**Arabidopsis thaliana MDA7.6 Vesicle transport protein**

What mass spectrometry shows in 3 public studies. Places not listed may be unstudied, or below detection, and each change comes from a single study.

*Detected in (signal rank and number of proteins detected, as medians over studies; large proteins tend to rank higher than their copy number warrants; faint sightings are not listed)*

- seed — #3600 of 7800 (1 study)

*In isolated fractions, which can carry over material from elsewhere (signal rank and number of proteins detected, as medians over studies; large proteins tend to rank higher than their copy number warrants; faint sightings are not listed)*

- seed, monosomes — #820 of 6300 (1 study)
- seed, polysomes — #810 of 5300 (1 study)

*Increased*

- seeds of Arabidopsis thaliana accession Cvi-0 vs seeds of Arabidopsis thaliana accession Col-0 | Cvi-0 vs Col-0, imbibed seeds, monosomal fraction | 2x (n=3)

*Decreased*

- seeds of Arabidopsis thaliana accession Col-0 | imbibed (48 h) vs after-ripened seeds, monosomal fraction | 3.5x (n=3)

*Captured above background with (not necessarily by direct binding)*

- streptavidin pull-downs from roots of Arabidopsis thaliana seedlings fed biotin | CASP1-TurboID vs plasma membrane TurboID (SYP122) | quantified only in CASP1-TurboID (n=3)